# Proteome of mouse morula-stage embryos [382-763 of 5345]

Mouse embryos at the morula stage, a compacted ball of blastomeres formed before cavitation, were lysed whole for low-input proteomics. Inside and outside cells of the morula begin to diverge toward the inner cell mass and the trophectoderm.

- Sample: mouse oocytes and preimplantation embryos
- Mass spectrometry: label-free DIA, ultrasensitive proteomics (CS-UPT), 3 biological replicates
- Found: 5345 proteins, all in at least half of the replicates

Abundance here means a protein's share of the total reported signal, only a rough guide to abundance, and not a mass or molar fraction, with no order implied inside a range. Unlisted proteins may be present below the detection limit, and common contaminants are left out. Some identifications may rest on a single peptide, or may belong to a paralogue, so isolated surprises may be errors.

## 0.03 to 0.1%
gene	protein_id	protein_name
Abcf1	Q6P542	ATP-binding cassette sub-family F member 1
Aco2	Q99KI0	Aconitate hydratase, mitochondrial
Acot8	P58137	Acyl-coenzyme A thioesterase 8
Actn1	Q7TPR4	Alpha-actinin-1
Adk	P55264	Adenosine kinase
Ahsa1	Q8BK64	Activator of 90 kDa heat shock protein ATPase homolog 1
Anxa6	P14824	Annexin A6
Ap1b1	O35643	AP-1 complex subunit beta-1
Apoo	Q9DCZ4	MICOS complex subunit Mic26
Arpc4	P59999	Actin-related protein 2/3 complex subunit 4
Atp1a1	Q8VDN2	Sodium/potassium-transporting ATPase subunit alpha-1
Atp6v0d1	P51863	V-type proton ATPase subunit d 1
Atp6v1a	P50516	V-type proton ATPase catalytic subunit A
Atp6v1e1	P50518	V-type proton ATPase subunit E 1
Cad	B2RQC6	Multifunctional protein CAD
Capzb	P47757	F-actin-capping protein subunit beta
Cbr1	P48758	Carbonyl reductase [NADPH] 1
Ccdc110	Q3V125	Coiled-coil domain-containing protein 110
Cct4	P80315	T-complex protein 1 subunit delta
Cct5	P80316	T-complex protein 1 subunit epsilon
Cdk1	P11440	Cyclin-dependent kinase 1
Cdv3	Q4VAA2	Protein CDV3
Chdh	Q8BJ64	Choline dehydrogenase, mitochondrial
Cit	P49025	Citron Rho-interacting kinase
Cmpk1	Q9DBP5	UMP-CMP kinase
Cops7a	Q9CZ04	COP9 signalosome complex subunit 7a
Coro1c	Q9WUM4	Coronin-1C
Cyb5r3	Q9DCN2	NADH-cytochrome b5 reductase 3
Daglb	Q91WC9	Diacylglycerol lipase-beta
Ddost	O54734	Dolichyl-diphosphooligosaccharide--protein glycosyltransferase 48 kDa subunit
Ddx1	Q91VR5	ATP-dependent RNA helicase DDX1
Dhx9	O70133	ATP-dependent RNA helicase A
Dppa3	Q8QZY3	Developmental pluripotency-associated protein 3
Dstn	Q9R0P5	Destrin
Ecsit	Q9QZH6	Evolutionarily conserved signaling intermediate in Toll pathway, mitochondrial
Edc4	Q3UJB9	Enhancer of mRNA-decapping protein 4
Eif2b5	Q8CHW4	Translation initiation factor eIF2B subunit epsilon
Eif3c	Q8R1B4	Eukaryotic translation initiation factor 3 subunit C
Eif4a3	Q91VC3	Eukaryotic initiation factor 4A-III
Eif5	P59325	Eukaryotic translation initiation factor 5
Erg28	Q9ERY9	Ergosterol biosynthetic protein 28 homolog
Etf1	Q8BWY3	Eukaryotic peptide chain release factor subunit 1
Etfb	Q9DCW4	Electron transfer flavoprotein subunit beta
Exoc5	Q3TPX4	Exocyst complex component 5
Farsb	Q9WUA2	Phenylalanine--tRNA ligase beta subunit
Fbxo15	Q9QZN0	F-box only protein 15
Fxr1	Q61584	RNA-binding protein FXR1
Glul	P15105	Glutamine synthetase
Got1	P05201	Aspartate aminotransferase, cytoplasmic
Gps1	Q99LD4	COP9 signalosome complex subunit 1
Hadha	Q8BMS1	Trifunctional enzyme subunit alpha, mitochondrial
Hmgb2	P30681	High mobility group protein B2
Hnrnpab	Q99020	Heterogeneous nuclear ribonucleoprotein A/B
Hnrnpl	Q8R081	Heterogeneous nuclear ribonucleoprotein L
Hnrnpm	Q9D0E1	Heterogeneous nuclear ribonucleoprotein M
Hprt1	P00493	Hypoxanthine-guanine phosphoribosyltransferase
Hspa2	P17156	Heat shock-related 70 kDa protein 2
Huwe1	Q7TMY8	E3 ubiquitin-protein ligase HUWE1
Hyou1	Q9JKR6	Hypoxia up-regulated protein 1
Idh1	O88844	Isocitrate dehydrogenase [NADP] cytoplasmic
Ipo5	Q8BKC5	Importin-5
Kdm2b	Q6P1G2	Lysine-specific demethylase 2B
Khsrp	Q3U0V1	Far upstream element-binding protein 2
Krt8	P11679	Keratin, type II cytoskeletal 8
Lancl1	O89112	Glutathione S-transferase LANCL1
Lrrc59	Q922Q8	Leucine-rich repeat-containing protein 59
Me2	Q99KE1	NAD-dependent malic enzyme, mitochondrial
Metap2	O08663	Methionine aminopeptidase 2
Mocs3	A2BDX3	Adenylyltransferase and sulfurtransferase MOCS3
Mthfd1	Q922D8	C-1-tetrahydrofolate synthase, cytoplasmic
Naalad2	Q9CZR2	N-acetylated-alpha-linked acidic dipeptidase 2
Ndufa4	Q62425	Cytochrome c oxidase subunit NDUFA4
Nlrp4b	Q8C6J9	NACHT, LRR and PYD domains-containing protein 4B
Nup85	Q8R480	Nuclear pore complex protein Nup85
Oas1c	Q924S2	Inactive 2'-5' oligoadenylate synthetase 1C
Ola1	Q9CZ30	Obg-like ATPase 1
Paics	Q9DCL9	Bifunctional phosphoribosylaminoimidazole carboxylase/phosphoribosylaminoimidazole succinocarboxamide synthetase
Pank3	Q8R2W9	Pantothenate kinase 3
Pc	Q05920	Pyruvate carboxylase, mitochondrial
Pcbp2	Q61990	Poly(rC)-binding protein 2
Pdia6	Q922R8	Protein disulfide-isomerase A6
Pdxp	P60487	Chronophin
Pgam5	Q8BX10	Serine/threonine-protein phosphatase PGAM5, mitochondrial
Pgd	Q9DCD0	6-phosphogluconate dehydrogenase, decarboxylating
Phex	P70669	Phosphate-regulating neutral endopeptidase PHEX
Pik3r1	P26450	Phosphatidylinositol 3-kinase regulatory subunit alpha
Pitrm1	Q8K411	Presequence protease, mitochondrial
Plac8	Q9JI48	Placenta-specific gene 8 protein
Ppp1r8	Q8R3G1	Nuclear inhibitor of protein phosphatase 1
Prrc2c	Q3TLH4	Protein PRRC2C
Psat1	Q99K85	Phosphoserine aminotransferase
Psma6	Q9QUM9	Proteasome subunit alpha type-6
Psmc1	P62192	26S proteasome regulatory subunit 4
Psmc2	P46471	26S proteasome regulatory subunit 7
Psmd11	Q8BG32	26S proteasome non-ATPase regulatory subunit 11
Psmf1	Q8BHL8	Proteasome inhibitor PI31 subunit
Ptbp1	P17225	Polypyrimidine tract-binding protein 1
Qars1	Q8BML9	Glutamine--tRNA ligase
Qdpr	Q8BVI4	Dihydropteridine reductase
Rab5c	P35278	Ras-related protein Rab-5C
Ranbp1	P34022	Ran-specific GTPase-activating protein
Rap2c	Q8BU31	Ras-related protein Rap-2c
Rbbp4	Q60972	Histone-binding protein RBBP4
Rbmxl1	Q91VM5	RNA binding motif protein, X-linked-like-1
Rbx1	P62878	E3 ubiquitin-protein ligase RBX1
Rcc2	Q8BK67	Protein RCC2
Rhpn2	Q8BWR8	Rhophilin-2
Rpl10l	P86048	Large ribosomal subunit protein uL16-like
Rpl18a	P62717	Large ribosomal subunit protein eL20
Rpl21	O09167	Large ribosomal subunit protein eL21
Rpl26	P61255	Large ribosomal subunit protein uL24
Rpl34	Q9D1R9	Large ribosomal subunit protein eL34
Rpl38	Q9JJI8	Large ribosomal subunit protein eL38
Rpl5	P47962	Large ribosomal subunit protein uL18
Rps10	P63325	Small ribosomal subunit protein eS10
Rps12	P63323	Small ribosomal subunit protein eS12
Rps2	P25444	Small ribosomal subunit protein uS5
Rps27l	Q6ZWY3	Small ribosomal subunit protein eS27-like
Rsl1d1	Q8BVY0	Ribosomal L1 domain-containing protein 1
Rtcb	Q99LF4	RNA-splicing ligase RtcB homolog
Ruvbl1	P60122	RuvB-like 1
Samm50	Q8BGH2	Sorting and assembly machinery component 50 homolog
Sdhb	Q9CQA3	Succinate dehydrogenase [ubiquinone] iron-sulfur subunit, mitochondrial
Serbp1	Q9CY58	SERPINE1 mRNA-binding protein 1
Sfn	O70456	14-3-3 protein sigma
Slc25a1	Q8JZU2	Tricarboxylate transport protein, mitochondrial
Slc3a2	P10852	Amino acid transporter heavy chain SLC3A2
Srsf7	Q8BL97	Serine/arginine-rich splicing factor 7
Stoml2	Q99JB2	Stomatin-like protein 2, mitochondrial
Syncrip	Q7TMK9	Heterogeneous nuclear ribonucleoprotein Q
Tacc3	Q9JJ11	Transforming acidic coiled-coil-containing protein 3
Tbca	P48428	Tubulin-specific chaperone A
Tmed9	Q99KF1	Transmembrane emp24 domain-containing protein 9
Tpd52l2	Q9CYZ2	Tumor protein D54
Trim43a	Q3TL54	Tripartite motif-containing protein 43A
Tufm	Q8BFR5	Elongation factor Tu, mitochondrial
Txnl1	Q8CDN6	Thioredoxin-like protein 1
Uba2	Q9Z1F9	SUMO-activating enzyme subunit 2
Ube2g1	P62254	Ubiquitin-conjugating enzyme E2 G1
Ube2v2	Q9D2M8	Ubiquitin-conjugating enzyme E2 variant 2
Ubr4	A2AN08	E3 ubiquitin-protein ligase UBR4
Uchl3	Q9JKB1	Ubiquitin carboxyl-terminal hydrolase isozyme L3
Usp14	Q9JMA1	Ubiquitin carboxyl-terminal hydrolase 14
Usp5	P56399	Ubiquitin carboxyl-terminal hydrolase 5
Vac14	Q80WQ2	Protein VAC14 homolog
Vps4a	Q8VEJ9	Vacuolar protein sorting-associated protein 4A
Ywhah	P68510	14-3-3 protein eta

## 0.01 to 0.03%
symbol	accession	protein
Aars1	Q8BGQ7	Alanine--tRNA ligase, cytoplasmic
Aco1	P28271	Cytoplasmic aconitate hydratase
Acsl1	P41216	Long-chain-fatty-acid--CoA ligase 1
Actn4	P57780	Alpha-actinin-4
Actr2	P61161	Actin-related protein 2
Actr3	Q99JY9	Actin-related protein 3
Ada	P03958	Adenosine deaminase
Adprh	P54923	ADP-ribosylhydrolase ARH1
Aldh6a1	Q9EQ20	Methylmalonate-semialdehyde/malonate-semialdehyde dehydrogenase [acylating], mitochondrial
Anp32b	Q9EST5	Acidic leucine-rich nuclear phosphoprotein 32 family member B
Ap1m1	P35585	AP-1 complex subunit mu-1
Ap2m1	P84091	AP-2 complex subunit mu
Api5	O35841	Apoptosis inhibitor 5
Arl3	Q9WUL7	ADP-ribosylation factor-like protein 3
Armc10	Q9D0L7	Armadillo repeat-containing protein 10
Astl	Q6HA09	Astacin-like metalloendopeptidase
Atad1	Q9D5T0	Outer mitochondrial transmembrane helix translocase
Atg16l1	Q8C0J2	Autophagy-related protein 16-1
Atic	Q9CWJ9	Bifunctional purine biosynthesis protein ATIC
Atp5f1d	Q9D3D9	ATP synthase F(1) complex subunit delta, mitochondrial
Atp5me	Q06185	ATP synthase F(0) complex subunit e, mitochondrial
Atp5pb	Q9CQQ7	ATP synthase peripheral stalk subunit b, mitochondrial
Bcat1	P24288	Branched-chain-amino-acid aminotransferase, cytosolic
Bola2	Q8BGS2	BolA-like protein 2
Btf3l4	Q9CQH7	Transcription factor BTF3 homolog 4
Calr	P14211	Calreticulin
Cand2	Q6ZQ73	Cullin-associated NEDD8-dissociated protein 2
Canx	P35564	Calnexin
Cars1	Q9ER72	Cysteine--tRNA ligase, cytoplasmic
Ccdc6	D3YZP9	Coiled-coil domain-containing protein 6
Cdk5	P49615	Cyclin-dependent kinase 5
Ckm	P07310	Creatine kinase M-type
Clpb	Q60649	Mitochondrial disaggregase
Cndp2	Q9D1A2	Cytosolic non-specific dipeptidase
Copg1	Q9QZE5	Coatomer subunit gamma-1
Copg2	Q9QXK3	Coatomer subunit gamma-2
Cops2	P61202	COP9 signalosome complex subunit 2
Cops8	Q8VBV7	COP9 signalosome complex subunit 8
Cox5a	P12787	Cytochrome c oxidase subunit 5A, mitochondrial
Csde1	Q91W50	Cold shock domain-containing protein E1
Ctnnd1	P30999	Catenin delta-1
Ctps1	P70698	CTP synthase 1
Cul4b	A2A432	Cullin-4B
Cul5	Q9D5V5	Cullin-5
Cyc1	Q9D0M3	Cytochrome c1, heme protein, mitochondrial
Ddi2	A2ADY9	Protein DDI1 homolog 2
Ddx17	Q501J6	Probable ATP-dependent RNA helicase DDX17
Diaph1	O08808	Protein diaphanous homolog 1
Dnaaf5	B9EJR8	Dynein axonemal assembly factor 5
Dnaja3	Q99M87	DnaJ homolog subfamily A member 3, mitochondrial
Dnaja4	Q9JMC3	DnaJ homolog subfamily A member 4
Dnajc7	Q9QYI3	DnaJ homolog subfamily C member 7
Dppa2	Q9CWH0	Developmental pluripotency-associated protein 2
Drg2	Q9QXB9	Developmentally-regulated GTP-binding protein 2
Eftud2	O08810	116 kDa U5 small nuclear ribonucleoprotein component
Eif1ax	Q8BMJ3	Eukaryotic translation initiation factor 1A, X-chromosomal
Eif2a	Q8BJW6	Eukaryotic translation initiation factor 2A
Eif2b4	Q61749	Translation initiation factor eIF2B subunit delta
Eif3d	O70194	Eukaryotic translation initiation factor 3 subunit D
Eif3e	P60229	Eukaryotic translation initiation factor 3 subunit E
Eif3i	Q9QZD9	Eukaryotic translation initiation factor 3 subunit I
Eif3j1	Q3UGC7	Eukaryotic translation initiation factor 3 subunit J-A
Eif3l	Q8QZY1	Eukaryotic translation initiation factor 3 subunit L
Eif4a2	P10630	Eukaryotic initiation factor 4A-II
Eif4b	Q8BGD9	Eukaryotic translation initiation factor 4B
Eif4e	P63073	Eukaryotic translation initiation factor 4E
Eif4e3	Q9DBB5	Eukaryotic translation initiation factor 4E type 3
Eif4g1	Q6NZJ6	Eukaryotic translation initiation factor 4 gamma 1
Eif4g2	Q62448	Eukaryotic translation initiation factor 4 gamma 2
Eif4h	Q9WUK2	Eukaryotic translation initiation factor 4H
Eif5a	P63242	Eukaryotic translation initiation factor 5A-1
Fam162a	Q9D6U8	Protein FAM162A
Fbl	P35550	rRNA 2'-O-methyltransferase fibrillarin
Fbxw15	L7N1X6	F-box/WD repeat-containing protein 15
Gars1	Q9CZD3	Glycine--tRNA ligase
Gemin5	Q8BX17	Gem-associated protein 5
Gk	Q64516	Glycerol kinase
Grb2	Q60631	Growth factor receptor-bound protein 2
Gspt2	Q149F3	Eukaryotic peptide chain release factor GTP-binding subunit ERF3B
Gstp1	P19157	Glutathione S-transferase P 1
Gstt2	Q61133	Glutathione S-transferase theta-2
Gys1	Q9Z1E4	Glycogen [starch] synthase, muscle
H1-2	P15864	Histone H1.2
H1-4	P43274	Histone H1.4
Hars1	Q61035	Histidine--tRNA ligase, cytoplasmic
Hmga2	P52927	High mobility group protein HMGI-C
Hnrnpa3	Q8BG05	Heterogeneous nuclear ribonucleoprotein A3
Hnrnpd	Q60668	Heterogeneous nuclear ribonucleoprotein D0
Hnrnpf	Q9Z2X1	Heterogeneous nuclear ribonucleoprotein F
Hnrnph1	O35737	Heterogeneous nuclear ribonucleoprotein H
Hoxd11/Hoxa11/Hoxc11	P23813	Homeobox protein Hox-D11
Hpdl	Q8K248	4-hydroxyphenylpyruvate dioxygenase-like protein
Hspa4l	P48722	Heat shock 70 kDa protein 4L
Igbp1	Q61249	Immunoglobulin-binding protein 1
Igf2r	Q07113	Cation-independent mannose-6-phosphate receptor
Impdh1	P50096	Inosine-5'-monophosphate dehydrogenase 1
Jpt2	Q6PGH2	Jupiter microtubule associated homolog 2
Kars1	Q99MN1	Lysine--tRNA ligase
Kif11	Q6P9P6	Kinesin-like protein KIF11
Lamtor4	Q8CF66	Ragulator complex protein LAMTOR4
Letm1	Q9Z2I0	Mitochondrial proton/calcium exchanger protein
Lmnb1	P14733	Lamin-B1
Lmo1	Q924W9	Rhombotin-1
Lrpap1	P55302	Alpha-2-macroglobulin receptor-associated protein
Lsm1	Q8VC85	U6 snRNA-associated Sm-like protein LSm1
Lsm7	Q9CQQ8	U6 snRNA-associated Sm-like protein LSm7
Lyplal1	Q3UFF7	Lysophospholipase-like protein 1
Lyrm4	Q8K215	LYR motif-containing protein 4
Map1lc3a	Q91VR7	Microtubule-associated protein 1 light chain 3 alpha
Mapk1	P63085	Mitogen-activated protein kinase 1
Mapk3	Q63844	Mitogen-activated protein kinase 3
Mapre1	Q61166	Microtubule-associated protein RP/EB family member 1
Mcm3	P25206	DNA replication licensing factor MCM3
Mcm4	P49717	DNA replication licensing factor MCM4
Mcm5	P49718	DNA replication licensing factor MCM5
Mcm6	P97311	DNA replication licensing factor MCM6
Mcm7	Q61881	DNA replication licensing factor MCM7
Mfge8	P21956	Lactadherin
Micos13	Q8R404	MICOS complex subunit MIC13
Mtco2	P00405	Cytochrome c oxidase subunit 2
Mthfd1l	Q3V3R1	Monofunctional C1-tetrahydrofolate synthase, mitochondrial
Myh11	O08638	Myosin-11
Myog	P12979	Myogenin
Naa50	Q6PGB6	N-alpha-acetyltransferase 50
Nap1l1	P28656	Nucleosome assembly protein 1-like 1
Ndufs1	Q91VD9	NADH-ubiquinone oxidoreductase 75 kDa subunit, mitochondrial
Nexn	Q7TPW1	Nexilin
Nle1	Q8VEJ4	Notchless protein homolog 1
Nln	Q91YP2	Neurolysin, mitochondrial
Nsun2	Q1HFZ0	RNA cytosine C(5)-methyltransferase NSUN2
Nup93	Q8BJ71	Nuclear pore complex protein Nup93
Ovgp1	Q62010	Oviduct-specific glycoprotein
Pcbd1	P61458	Pterin-4-alpha-carbinolamine dehydratase
Pccb	Q99MN9	Propionyl-CoA carboxylase beta chain, mitochondrial
Pdhx	Q8BKZ9	Pyruvate dehydrogenase protein X component, mitochondrial
Pdxk	Q8K183	Pyridoxal kinase
Pfdn1	Q9CWM4	Prefoldin subunit 1
Pfdn2	O70591	Prefoldin subunit 2
Pfn1	P62962	Profilin-1
Pfn2	Q9JJV2	Profilin-2
Pgam1	Q9DBJ1	Phosphoglycerate mutase 1
Pgm2l1	Q8CAA7	Glucose 1,6-bisphosphate synthase
Pgp	Q8CHP8	Glycerol-3-phosphate phosphatase
Plxnb2	B2RXS4	Plexin-B2
Polr1c	P52432	DNA-directed RNA polymerases I and III subunit RPAC1
Polr2d	Q9D7M8	DNA-directed RNA polymerase II subunit RPB4
Ppib	P24369	Peptidyl-prolyl cis-trans isomerase B
Ppm1a	P49443	Protein phosphatase 1A
Ppp1r7	Q3UM45	Protein phosphatase 1 regulatory subunit 7
Prodh	Q9WU79	Proline dehydrogenase 1, mitochondrial
Psma3	O70435	Proteasome subunit alpha type-3
Psma5	Q9Z2U1	Proteasome subunit alpha type-5
Psmb4	P99026	Proteasome subunit beta type-4
Psmb5	O55234	Proteasome subunit beta type-5
Psmc4	P54775	26S proteasome regulatory subunit 6B
Psmc6	P62334	26S proteasome regulatory subunit 10B
Psmd1	Q3TXS7	26S proteasome non-ATPase regulatory subunit 1
Psmd3	P14685	26S proteasome non-ATPase regulatory subunit 3
Psmd8	Q9CX56	26S proteasome non-ATPase regulatory subunit 8
Rab1a	P62821	Ras-related protein Rab-1A
Rab21	P35282	Ras-related protein Rab-21
Rab27b	Q99P58	Ras-related protein Rab-27B
Rab5a	Q9CQD1	Ras-related protein Rab-5A
Rab5b	P61021	Ras-related protein Rab-5B
Rap1a	P62835	Ras-related protein Rap-1A
Rcc1	Q8VE37	Regulator of chromosome condensation
Rmdn3	Q3UJU9	Regulator of microtubule dynamics protein 3
Rpl10a	P53026	Large ribosomal subunit protein uL1
Rpl28	P41105	Large ribosomal subunit protein eL28
Rpl30	P62889	Large ribosomal subunit protein eL30
Rpl36a	P83882	Large ribosomal subunit protein eL42
Rpl39	P62892	Large ribosomal subunit protein eL39
Rpl9	P51410	Large ribosomal subunit protein uL6
Rplp2	P99027	Large ribosomal subunit protein P2
Rpn1	Q91YQ5	Dolichyl-diphosphooligosaccharide--protein glycosyltransferase subunit 1
Rps15	P62843	Small ribosomal subunit protein uS19
Rps15a	P62245	Small ribosomal subunit protein uS8
Rps29	P62274	Small ribosomal subunit protein uS14
Rrm2	P11157	Ribonucleoside-diphosphate reductase subunit M2
Sarnp	Q9D1J3	SAP domain-containing ribonucleoprotein
Sars1	P26638	Serine--tRNA ligase, cytoplasmic
Scfd1	Q8BRF7	Sec1 family domain-containing protein 1
Scp2	P32020	Sterol carrier protein 2
Sdha	Q8K2B3	Succinate dehydrogenase [ubiquinone] flavoprotein subunit, mitochondrial
Sec23a	Q01405	Protein transport protein Sec23A
Sec31a	Q3UPL0	Protein transport protein Sec31A
Slc12a9	Q99MR3	Solute carrier family 12 member 9
Slc25a4	P48962	ADP/ATP translocase 1
Smarca5	Q91ZW3	SWI/SNF-related matrix-associated actin-dependent regulator of chromatin subfamily A member 5
Smc1a	Q9CU62	Structural maintenance of chromosomes protein 1A
Snd1	Q78PY7	Staphylococcal nuclease domain-containing protein 1
Snx3	O70492	Sorting nexin-3
Sp110	Q8BVK9	Sp110 nuclear body protein
Spns1	Q8R0G7	Protein spinster homolog 1
Spry4	Q9WTP2	Protein sprouty homolog 4
Srsf2	Q62093	Serine/arginine-rich splicing factor 2
Srsf4	Q8VE97	Serine/arginine-rich splicing factor 4
Srsf6	Q3TWW8	Serine/arginine-rich splicing factor 6
Ssrp1	Q08943	FACT complex subunit SSRP1
Strap	Q9Z1Z2	Serine-threonine kinase receptor-associated protein
Strn	O55106	Striatin
Sucla2	Q9Z2I9	Succinate--CoA ligase [ADP-forming] subunit beta, mitochondrial
Sumo1	P63166	Small ubiquitin-related modifier 1
Supt6h	Q62383	Transcription elongation factor SPT6
Syt5	Q9R0N5	Synaptotagmin-5
Tardbp	Q921F2	TAR DNA-binding protein 43
Tcea3	P23881	Transcription elongation factor A protein 3
Tfrc	Q62351	Transferrin receptor protein 1
Tigar	Q8BZA9	Fructose-2,6-bisphosphatase TIGAR
Timm44	O35857	Mitochondrial import inner membrane translocase subunit TIM44
Tln1	P26039	Talin-1
Tmed10	Q9D1D4	Transmembrane emp24 domain-containing protein 10
Tmem201	A2A8U2	Transmembrane protein 201
Tnpo1	Q8BFY9	Transportin-1
Tomm70	Q9CZW5	Mitochondrial import receptor subunit TOM70
Top1	Q04750	DNA topoisomerase 1
Tpm3	P21107	Tropomyosin alpha-3 chain
Tpmt	O55060	Thiopurine S-methyltransferase
Tpp2	Q64514	Tripeptidyl-peptidase 2
Trim32	Q8CH72	E3 ubiquitin-protein ligase TRIM32
Trim43b	P86448	Tripartite motif-containing protein 43B
Tubb1	A2AQ07	Tubulin beta-1 chain
Txnrd1	Q9JMH6	Thioredoxin reductase 1, cytoplasmic
Ube2k	P61087	Ubiquitin-conjugating enzyme E2 K
Ube2n	P61089	Ubiquitin-conjugating enzyme E2 N
Uqcrb	Q9D855	Cytochrome b-c1 complex subunit 7
Uqcrq	Q9CQ69	Cytochrome b-c1 complex subunit 8
Uso1	Q9Z1Z0	General vesicular transport factor p115
Usp7	Q6A4J8	Ubiquitin carboxyl-terminal hydrolase 7
Vamp7	P70280	Vesicle-associated membrane protein 7
Vbp1	P61759	Prefoldin subunit 3
Vps26a	P40336	Vacuolar protein sorting-associated protein 26A
Xpo1	Q6P5F9	Exportin-1
Ybx1	P62960	Y-box-binding protein 1
Zmpste24	Q80W54	CAAX prenyl protease 1 homolog